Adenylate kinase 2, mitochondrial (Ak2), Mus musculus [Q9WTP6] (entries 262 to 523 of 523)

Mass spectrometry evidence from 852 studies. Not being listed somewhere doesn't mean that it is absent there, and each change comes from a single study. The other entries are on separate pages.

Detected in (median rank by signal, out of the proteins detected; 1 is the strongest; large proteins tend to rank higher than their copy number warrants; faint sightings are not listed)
urine: rank 740 of 2000 (1 study)
spinal cord macrophages: rank 1500 of 8400 (1 study)
muscle stem cells: rank 1300 of 5900 (2 studies, 1200 to 1400)
tenocytes: rank 1300 of 6200 (1 study)
saliva: rank 900 of 2700 (1 study)
calvarial osteoblasts: rank 1200 of 4800 (1 study)
B16-F10 cells: rank 1500 of 7400 (1 study)
bone marrow-derived macrophages (Mus musculus with Mycobacterium avium): rank 840 of 2100 (1 study)
lung fibroblasts: rank 1500 of 7100 (1 study)
forebrain: rank 1600 of 7600 (1 study)
bEnd.3 cells: rank 1400 of 5300 (2 studies, 1300 to 1500)
naive CD4+ T cells: rank 910 of 2300 (2 studies, 740 to 1100)
thoracic aorta: rank 1300 of 4400 (2 studies, 420 to 2100)
hypothalamus: rank 1500 of 6300 (5 studies, 1100 to 1900)
aortic arch: rank 840 of 1900 (2 studies, 540 to 1100)
Hoxb8-derived neutrophils: rank 1200 of 3900 (1 study)
lineage-negative bone marrow cells: rank 1200 of 4000 (1 study)
mixed forebrain culture: rank 1100 of 3300 (1 study)
cerebellum: rank 1400 of 5500 (9 studies, middle half 1200 to 1900)
sciatic nerve: rank 1600 of 6700 (4 studies, 1300 to 2600)
naive CD8+ T cells: rank 1400 of 4700 (2 studies, 750 to 2000)
cortical astrocytes: rank 1200 of 3900 (2 studies, 740 to 1700)
RIL-175 cells: rank 870 of 1900 (1 study)
suprachiasmatic nucleus: rank 770 of 1500 (1 study)
tibialis anterior muscle: rank 1000 of 2500 (2 studies, 920 to 1100)
Hepa 1-6 cells: rank 1600 of 6100 (2 studies, 1200 to 1900)
ML-1 cells: rank 1700 of 7000 (1 study)
kidney (Mus musculus with Mouse kidney parvovirus): rank 940 of 2100 (1 study)
ventral tegmental area: rank 1200 of 3200 (1 study)
podocytes: rank 1600 of 5500 (2 studies, 1400 to 1700)
thalamus: rank 2000 of 8800 (1 study)
pulmonary artery smooth muscle cells: rank 1000 of 2200 (1 study)
cochlea: rank 790 of 1300 (1 study)
neural retina: rank 1800 of 6200 (2 studies, 1600 to 1900)
aortic root: rank 1100 of 2400 (1 study)
hippocampal neurons: rank 1900 of 7300 (2 studies, 1200 to 2700)
superior mesenteric artery: rank 1100 of 2400 (1 study)
dentate gyrus: rank 1600 of 4700 (1 study)
cortex: rank 1700 of 5400 (2 studies, 820 to 2600)
natural killer cells: rank 1600 of 4600 (2 studies, 480 to 2700)
flexor digitorum brevis muscle: rank 970 of 1700 (1 study)
blood myeloid cells: rank 1900 of 6000 (1 study)
cortico-hippocampal neurons: rank 1600 of 3800 (1 study)
brain: rank 1900 of 5200 (38 studies, middle half 1500 to 2100)
MH22a cells: rank 2000 of 6300 (1 study)
lens fiber cells: rank 1200 of 2300 (1 study)
tail tendon: rank 1300 of 2300 (1 study)
liver endothelial cells: rank 1700 of 4100 (1 study)
striatum: rank 2100 of 6100 (6 studies, 1400 to 2800)
circle of Willis: rank 1700 of 4000 (1 study)
dorsal root ganglion macrophages: rank 1200 of 1900 (1 study)
dorsal root ganglion: rank 2500 of 7900 (3 studies, 770 to 3300)
cerebral cortex: rank 1900 of 4800 (14 studies, middle half 1600 to 2400)
retina: rank 1900 of 4500 (10 studies, middle half 1700 to 2200)
cancer-associated fibroblasts: rank 2100 of 5500 (1 study)
triceps brachii muscle: rank 1300 of 2000 (1 study)
cecal contents (microbial community with Mus musculus): rank 1200 of 1800 (1 study)
spinal cord: rank 1700 of 3400 (4 studies, 1200 to 1800)
brainstem: rank 1700 of 3300 (1 study)
forebrain excitatory neurons: rank 2000 of 4700 (1 study)
pancreatic ductal adenocarcinoma xenograft (Homo sapiens with Mus musculus): rank 1600 of 2800 (1 study)
primary neurons: rank 2900 of 9200 (1 study)
olfactory bulb: rank 1800 of 3600 (3 studies, 630 to 2300)
corpus callosum: rank 2200 of 5100 (2 studies, 2100 to 2300)
nucleus accumbens: rank 1800 of 3500 (2 studies, 900 to 2800)
medial prefrontal cortex: rank 1500 of 2400 (1 study)
midbrain: rank 2300 of 5100 (1 study)
prefrontal cortex: rank 2400 of 5600 (4 studies, 2000 to 2900)
frontal cortex: rank 2400 of 5400 (2 studies, 2300 to 2500)
hippocampus: rank 2300 of 5000 (28 studies, middle half 1900 to 2600)
mesangial cells: rank 2000 of 3500 (1 study)
glomerular endothelial cells: rank 2200 of 4000 (1 study)
activated CD4+ T cells: rank 2800 of 4600 (2 studies, 2700 to 3000)
mammary xenograft tumor (Homo sapiens with Mus musculus): rank 5400 of 8300 (1 study)

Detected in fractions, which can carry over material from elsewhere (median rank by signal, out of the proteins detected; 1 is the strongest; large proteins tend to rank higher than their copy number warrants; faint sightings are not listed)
brown adipocytes, mitochondria: rank 15 of 3200 (1 study)
mesothelial cells, membranes: rank 36 of 6000 (1 study)
primary hepatocytes, insoluble fraction: rank 34 of 2200 (1 study)
primary hepatocytes, culture medium: rank 46 of 2900 (1 study)
bone marrow, membranes: rank 110 of 8500 (1 study)
hepatic stellate cells, membranes: rank 98 of 3900 (1 study)
gonadal white adipocytes, culture medium: rank 130 of 6900 (1 study)
small intestinal epithelial cells, cytosol: rank 150 of 4900 (1 study)
liver, cytoplasm: rank 180 of 6600 (1 study)
liver, mitochondria: rank 91 of 1600 (9 studies, middle half 69 to 110)
liver, membranes: rank 160 of 3500 (1 study)
small intestinal epithelial cells, membranes: rank 260 of 6400 (1 study)
MH-S cells, extracellular vesicles: rank 220 of 4300 (1 study)
hepatic stellate cells, cytosol: rank 200 of 3100 (1 study)
kidney, mitochondria: rank 120 of 1100 (2 studies, 98 to 150)
dental epithelium, nucleus: rank 170 of 2000 (1 study)
mesothelial cells, cytosol: rank 260 of 4200 (1 study)
heart, membranes: rank 250 of 3800 (2 studies, 230 to 270)
bone marrow neutrophils, neutrophil extracellular traps (Mus musculus with SFTS virus): rank 280 of 4200 (1 study)
brown adipose tissue, mitochondria: rank 150 of 1100 (7 studies, 96 to 270)
bone marrow c-Kit+ cells, culture medium: rank 150 of 1000 (1 study)
intestinal organoids, mitochondria: rank 260 of 2700 (1 study)
stem cells, chromatin: rank 340 of 4300 (1 study)
kidney, nuclear extract: rank 440 of 7200 (1 study)
embryonic stem cells, nucleus: rank 340 of 4200 (1 study)
splenic dendritic cells, intracellular compartment: rank 200 of 1500 (1 study)
embryonic fibroblasts, membranes: rank 320 of 3700 (1 study)
Neuro-2a cells, soluble fraction: rank 200 of 1300 (1 study)
GT1-7 cells, mitochondria: rank 340 of 3400 (1 study)
GT1-7 cells, light organelle pellet: rank 350 of 3500 (1 study)
liver, nuclear extract: rank 480 of 6500 (1 study)
cortical cultures, culture medium: rank 300 of 2500 (1 study)
bone marrow, cytoplasm: rank 530 of 7300 (1 study)
cortical cultures, culture medium (Mus musculus with Human alphaherpesvirus 1): rank 330 of 2600 (1 study)
kidney, extracted fraction: rank 310 of 2300 (1 study)
heart, mitochondria: rank 220 of 1100 (11 studies, middle half 190 to 240)
Renca cells, extracellular vesicles: rank 190 of 840 (1 study)
pancreas, soluble fraction: rank 420 of 4000 (1 study)
embryonic stem cells, cytosol: rank 390 of 3300 (1 study)
bone marrow neutrophils, neutrophil extracellular traps: rank 480 of 4600 (1 study)
skeletal muscle, mitochondria: rank 230 of 1000 (1 study)
frontal cortex, synaptosomes: rank 400 of 3000 (1 study)
RAW264.7 cells, extracellular vesicles: rank 220 of 930 (1 study)
iKras PDAC cells, OOPS organic phase: rank 380 of 2600 (1 study)
Melan-a cells, culture medium: rank 220 of 850 (1 study)
cancer-associated fibroblasts, culture medium: rank 430 of 3400 (1 study)
C2C12 cells, cytoplasm: rank 640 of 6900 (1 study)
embryonic fibroblasts, culture medium: rank 380 of 2300 (2 studies, 290 to 470)
heart, decellularized extracellular matrix: rank 440 of 2600 (1 study)
hepatocytes, culture medium: rank 320 of 1400 (1 study)
adipocytes, extracellular vesicles: rank 380 of 1800 (1 study)
kidney, integral membranes: rank 400 of 1700 (1 study)
liver, post-nuclear supernatant: rank 590 of 3800 (1 study)
primary myoblasts, cytoplasm: rank 650 of 3800 (1 study)
astrocytes, culture medium: rank 680 of 3400 (1 study)
pancreatic cancer cells, culture medium: rank 630 of 2800 (1 study)
brain microvessels, microvascular fragments: rank 1200 of 9100 (1 study)
skeletal muscle, soluble fraction: rank 690 of 3100 (1 study)
brain, mitochondria: rank 720 of 3100 (1 study)
9091 pancreatic cancer cells, culture medium: rank 680 of 2700 (1 study)
gastrocnemius muscle, soluble fraction: rank 890 of 4300 (1 study)
liver, nucleus: rank 790 of 2800 (1 study)
heart left ventricle, soluble fraction: rank 1000 of 3800 (1 study)
cerebral cortex, synaptoneurosomes: rank 1700 of 8600 (1 study)
inferior colliculus, synaptosome-enriched P2 fraction: rank 1300 of 4700 (1 study)
lung, nuclear extract: rank 1600 of 7400 (1 study)
hippocampus, synaptosomes: rank 1400 of 5000 (3 studies, 430 to 2000)
striatum, synaptosomes: rank 1800 of 7800 (1 study)
cerebral cortex, synaptosomes: rank 2300 of 8100 (1 study)

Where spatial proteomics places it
mitochondrion: cortical neurons, E14TG2a cells, RAW264.7 cells

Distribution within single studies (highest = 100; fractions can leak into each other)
liver mitochondria 100, kidney mitochondria 51, brown adipose tissue mitochondria 38, heart mitochondria 16
left ventricle 100, right ventricle 87, left atrium 36, right atrium 31
liver 100, kidney 66, brain 20
kidney 100, lung 19, spleen 17, thymus 13
tendon 100, muscle-tendon junction 28, skeletal muscle 24
BV-2 cells 100, cultured microglia 15, microglia 11
liver 100, kidney 70, brain 14
gonadal adipose tissue 100, subcutaneous white adipose tissue 87, liver 76, kidney 65, down to brain 7
paw skin 100, dorsal spinal cord 47, sciatic nerve 44, dorsal root ganglion 30
fractions of 4T1 cells: blebbisomes 100, motile vesicles 42, 2800 g pellet 18, large extracellular vesicles 16, down to small extracellular vesicles 4

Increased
aorta segments of adult male Ldlr-/- mice | angiotensin II infusion vs saline | 1.5-fold (n=48)
B cells purified from lymph nodes of adult C57BL/6 mice | anti-CD40 + IL-4 (40 h) vs naive | 1.6-fold (n=3)
B cells purified from lymph nodes of adult C57BL/6 mice | anti-IgM + anti-CD40 + IL-4 (40 h) vs naive | 1.8-fold (n=3)
B cells purified from lymph nodes of adult C57BL/6 mice | anti-IgM + IL-4 (40 h) vs naive | 1.5-fold (n=3)
crude mitochondrial fraction from brown adipose tissue of adult mice | cold (6 °C) for 24 h vs thermoneutrality (30 °C) | 2.2-fold (n=3)
crude mitochondrial fraction from brown adipose tissue of adult mice | cold (6 °C) for 3 days vs thermoneutrality (30 °C) | 2.1-fold (n=3)
crude mitochondrial fraction from brown adipose tissue of adult mice | cold (6 °C) for 7 days vs thermoneutrality (30 °C) | 1.5-fold (n=3)
primary CD4+ T cells from mice transduced with an empty vector | CD3/CD28 activation for 48 h vs non-stimulated, empty vector | 1.5-fold (n=4)
EpCAM+ colonic epithelial cells sorted from distal colon of C57BL/6 mice | wild-type C. rodentium-attached cells (6 dpi) vs uninfected | 2.8-fold (n=3)
EpCAM+ colonic epithelial cells sorted from distal colon of C57BL/6 mice | CRM12 C. rodentium-attached cells (6 dpi) vs uninfected | 2-fold (n=3)
EpCAM+ colonic epithelial cells sorted from distal colon of C57BL/6 mice | C. rodentium-attached vs non-attached cells, wild-type infection at 6 dpi | 1.8-fold (n=3)
gastrocnemius muscle of adult male mice | COX10 knockout vs wild type | 2-fold (n=3)
ultrapure mitochondria isolated from hearts of 17-week-old mice | Ssbp1 knockout vs control | 2-fold (n=5)
Percoll-purified mitochondria from hearts of mice | Polrmt knockout vs control | 1.6-fold (n=9)
Percoll-purified mitochondria from hearts of mice | Tfam knockout vs control | 1.6-fold (n=2)
Percoll-purified mitochondria from hearts of mice | Mterf4 knockout vs control | 1.6-fold (n=4)
Percoll-purified mitochondria from hearts of mice | Lrpprc knockout vs control | 1.8-fold (n=3)
immortalized adult-derived mouse microglial (IMG) cells | interleukin-4 (24 h) vs untreated, in wild type cells | 1.9-fold (n=3)
immortalized adult-derived mouse microglial (IMG) cells | interleukin-4 (24 h) vs untreated, in Kdm5b knockout cells | 1.7-fold (n=3)
mini-gut organoids grown from mouse Lgr5+ intestinal stem cells in Matrigel | differentiated enterocyte-like state (Wnt inhibition with IWP-2) vs crypt-like state (Wnt stimulation with CHIR99021) | 1.7-fold (n=3)
mini-gut organoids grown in Matrigel from mouse Lgr5+ intestinal stem cells | differentiated (Wnt inhibition, IWP-2) vs crypt-like (Wnt stimulation, CHIR99021) | 1.7-fold (n=3)
kidney of C57BL/6J mice | 4 weeks vs 1 week of age | 2.9-fold (n=10)
liver tissue of adult male C57BL/6N mice on a high-fat diet | IMT vs vehicle, both on a high-fat diet | 1.6-fold (n=3)
cytoplasmic fraction of livers from 3-month-old C57BL/6 mice | p62 T352A knock-in vs p62 wild type, both with hepatocyte Atg7 knockout | 1.8-fold
cultured primary mouse mast cells | IL-4 vs untreated | 2.5-fold (n=4)
cultured primary mouse mast cells | IgE and IL-4 vs untreated | 2.3-fold (n=4)
cultured primary mouse mast cells | IL-4 and IL-33 vs untreated | 2.7-fold (n=4)
cultured primary mouse mast cells | IgE, IL-4 and IL-33 vs untreated | 2.2-fold (n=4)
mouse embryonic fibroblast (MEF) cells | osmotic stress (sucrose 450 mosm/L, 24 h) vs control medium, both mock transfected | 1.6-fold (n=5)
purified monocytic myeloid-derived suppressor cells differentiated ex vivo from bone marrow of C57BL/6 mice vs ex vivo differentiated bone marrow-derived myeloid cells of C57BL/6 mice cultured in B16F0-MCSF conditioned medium | monocytic MDSC vs TAM | 2-fold (n=3)
oocytes isolated from mouse ovaries | postnatal day 5 vs day 2 | 1.7-fold (n=6)
conditioned medium from ex vivo cultured perigonadal adipose tissue of adult male C57BL/6J mice | overfeeding-induced obesity vs ad libitum obesity | 2.2-fold (n=5)
YFP-high sorted Purkinje neurons of mice | Mfn2 knockout vs control, at 8 weeks | 1.6-fold (n=3)
sorted blood reticulocytes of mice | Ube2h conditional knockout (Vav1-Cre) vs wild type | 1.6-fold (n=3)
subcutaneous white adipose tissue of male C57BL/6J mice | cold (5 °C) vs thermoneutral (30 °C), 3 weeks | 2.5-fold (n=5)
superior mesenteric artery of 14-week-old mice | smooth muscle-specific LRP1 knockout vs wild type | 2.6-fold (n=4)
white adipose tissue of mice | 5% protein vs 20% protein diet, both high-carbohydrate, wild type | 2.2-fold (n=4)

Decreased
3T3-L1 adipocytes differentiated in culture | Lactobacillus reuteri lysate vs untreated, day 8 of differentiation | 1.8-fold (n=4)
C2C12 mouse myoblast cell lysates | Igf2 GGCT motif deletion vs wild type | 1.8-fold
in vitro activated cytotoxic T lymphocytes from mouse, maintained in IL-2 | Usp30 knockout vs wild type, IL-2 maintained | 6-fold (n=4)
in vitro activated cytotoxic T lymphocytes from mouse, maintained in IL-2 | Usp30 knockout vs wild type, both restimulated with anti-CD3 for 4.5 h | 5.3-fold (n=4)
in vitro activated cytotoxic T lymphocytes from mouse, maintained in IL-2 | Usp30 knockout vs wild type, both restimulated with anti-CD3 for 4.5 h plus cycloheximide | 6.5-fold (n=4)
epiblast-like cells differentiated for 48 h from mouse J1 embryonic stem cells vs naive mouse J1 embryonic stem cells cultured in 2i/LIF | epiblast-like cells (48 h differentiation) vs naive embryonic stem cells, both wild type | 1.5-fold (n=3)
epididymal visceral white adipose tissue of mice | 8 weeks high-fat diet vs 8 weeks regular chow | 3.4-fold (n=5)
epididymal visceral white adipose tissue of mice | 4 weeks high-fat diet then 4 weeks chow vs 8 weeks regular chow | 4.1-fold (n=5)
mouse embryonic stem cell-derived gastruloids | 96 h vs 0 h | 1.6-fold (n=3)
mouse embryonic stem cell-derived gastruloids | 120 h vs 0 h | 1.6-fold (n=3)
medium conditioned for 24 h by gonadal white adipose tissue adipocytes from high-fat-diet-fed mice | medium from Atg7 knockout adipocytes vs medium from wild type adipocytes, both on high-fat diet | 2.7-fold (n=4)
heart tissue of mice | heterozygous Chchd10 mutant knock-in vs wild type | 1.5-fold (n=4)
hearts of mice | Rbm20-R636Q homozygous (DCM) vs wild type, both given PBS | 1.5-fold (n=4)
NP-40 soluble fraction of left ventricles of 14-17 week old mice | Rbm20 P635L knock-in vs wild type | 1.3-fold (n=6)
NP-40 soluble fraction of left ventricles of 14-17 week old mice | Rbm20 R636Q knock-in vs wild type | 1.3-fold (n=6)
neutrophils differentiated from mouse Hoxb8 cells for 4 days vs mouse Hoxb8 cell-derived progenitors, before differentiation | day 4 neutrophils vs day 0 progenitors, control cells | 1.8-fold (n=3)
kidney of adult mice | unilateral ureteral obstruction vs sham operation | 3.8-fold (n=5)
whole lenses of postnatal day 30 C57BL/6J mice vs whole lenses of postnatal day 1 C57BL/6J mice | postnatal day 30 vs postnatal day 1, wild type | 1.7-fold (n=3)
Lin-negative leukemia stem cells sorted from spleens of leukemic mice | Slc6a6 (TauT) knockout vs wild type | 1.6-fold (n=5)
liver of C57BL/6N-background mice | Apc/Smad4 intestinal cancer cachexia vs wild-type littermates, females | 1.5-fold (n=2)
liver of C57BL/6N-background mice | Apc/Smad4 intestinal cancer cachexia vs wild-type littermates, males | 1.7-fold (n=2)
liver of BALB/c nude mice | SEKI melanoma xenograft cachexia vs tumour-free controls, females | 1.5-fold (n=2)
liver of BALB/c nude mice | SEKI melanoma xenograft cachexia vs tumour-free controls, males | 1.5-fold (n=2)
liver of 1-year-old mice | Fbxl4 knockout vs wild type | 1.4-fold (n=3)
liver of male C57BL/6 mice | CCl4 vs olive oil control | 1.4-fold (n=3)
livers of adult female mice after 24 h fasting | hepatocyte Tsc1 knockout with RagA GTP vs wild type | 1.4-fold (n=4)
cytoplasmic fraction of livers from 3-month-old C57BL/6 mice | hepatocyte-specific Atg7 knockout vs control | 1.8-fold
cytoplasmic fraction of livers from 3-month-old C57BL/6 mice | hepatocyte Atg7 knockout with p62 S351A vs control | 1.6-fold
liver of adult male CD2F1 mice | C26 tumour-bearing cachexia vs PBS control, both vehicle-treated | 1.5-fold (n=4)
pancreatic islets of female mice | beta-cell Vps41 knockout vs floxed control | 1.6-fold (n=3)
testes of adult mice | Mov10l1 conditional knockout vs littermate control | 1.8-fold (n=5)

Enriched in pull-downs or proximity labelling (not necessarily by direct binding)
streptavidin pull-downs from mouse N2a cells stably expressing myc-APEX2-CCNF | APEX2-CCNF biotinylation with biotin-phenol vs without biotin-phenol | 18-fold (n=3)

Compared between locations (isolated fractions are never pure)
extracellular vesicles from mouse 4T1 breast cancer cells | MoVes vs small EVs | 12-fold higher (n=3)
extracellular vesicles from mouse 4T1 breast cancer cells | MoVes vs large EVs | 2.2-fold higher (n=3)
Mus musculus | brain capillary fraction vs whole brain lysate | 2.2-fold higher (n=4)
Mus musculus | isolated brain endothelial cells vs full brain tissue | 2.4-fold higher (n=4)
Mus musculus | cerebellum vs frontal cortex | 1.5-fold higher (n=8)
Mus musculus | GFP-positive interneurons vs GFP-negative cells, both from sham mice | 2.3-fold lower (n=6)
Mus musculus | GFP-positive interneurons vs GFP-negative cells, both sham | 2.4-fold lower (n=6)
Mus musculus | dorsal spinal cord vs dorsal root ganglia | 1.5-fold higher (n=6)
Mus musculus mitochondria | heart vs brown adipose tissue | 2.3-fold lower (n=5)
Mus musculus | heart vs skeletal muscle | 1.5-fold higher (n=4)
Mus musculus mitochondria | kidney vs liver | 1.7-fold lower (n=5)
Mus musculus | kidney vs brain | 3.2-fold higher (n=2)
Mus musculus | kidney vs brain | 4.8-fold higher (n=2)
Mus musculus nuclear extract | kidney vs liver, ZT7 | 1.9-fold higher (n=3)
Mus musculus nuclear extract | kidney vs liver, ZT10 | 3.1-fold lower (n=3)
heart tissue of mice | left atrium vs left ventricle | 2.8-fold lower (n=3)
Mus musculus mitochondria | liver vs heart | 6.1-fold higher (n=5)
Mus musculus | liver vs brain | 5-fold higher (n=2)
Mus musculus liver | pericentric heterochromatin vs whole nuclei, liver | quantified only in liver nuclei (n=3)
Mus musculus | liver vs brain | 7-fold higher (n=2)
Mus musculus | lung vs kidney | 5.9-fold lower (n=3)
Mus musculus nuclear extract | lung vs liver, ZT7 | 3.1-fold lower (n=3)
Mus musculus nuclear extract | lung vs liver, ZT10 | 13-fold lower (n=3)
mouse neural stem cells | nucleus vs whole cell input | 1.6-fold lower (n=4)
Mus musculus | sorted mast cells vs total peritoneal exudate cells | 2.2-fold higher (n=6)
Mus musculus | outer nuclear layer vs photoreceptor segments, in control mice | 14-fold lower (n=6)
heart tissue of mice | right atrium vs right ventricle | 2.9-fold lower (n=3)
Mus musculus | epithelial cell-enriched fraction vs whole jejunum tissue | 1.8-fold higher (n=9)
Mus musculus T-cell blasts | TIS vs parental cell lysate | 6.2-fold lower (n=3)
Mus musculus T-cell blasts | exosomes vs parental cell lysate | 3.3-fold lower (n=3)
Mus musculus T-cell blasts | TIS vs parental cell lysate | 3.8-fold lower (n=3)
soleus muscle of mice, dissected into parts | tendon vs central muscle | 4.1-fold higher (n=4)
soleus muscle of mice, dissected into parts | tendon vs muscle-tendon junction | 3.5-fold higher (n=4)
Mus musculus | thymus vs spleen | 1.6-fold lower (n=3)

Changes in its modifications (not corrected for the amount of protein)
S151 phosphorylation (Q9WTP6): mouse 3T3-L1 adipocytes differentiated in culture | chronic insulin vs untreated, both insulin-stimulated | 2.6-fold higher (n=4)
S151 phosphorylation (Q9WTP6): mouse Ba/F3 pro-B cells expressing JAK2 | ruxolitinib and EPO vs EPO alone, wild-type JAK2 | 1.8-fold lower (n=4)
S151 phosphorylation (Q9WTP6): liver of mice | long-acting glucagon analogue vs vehicle, chow diet | 1.6-fold higher (n=4)
Y190 phosphotyrosine (Q9WTP6): mouse NMuMG mammary epithelial cells stably expressing the indicated construct | Fgfr2 lacking exon 18 vs full-length Fgfr2 | 1.7-fold higher (n=3)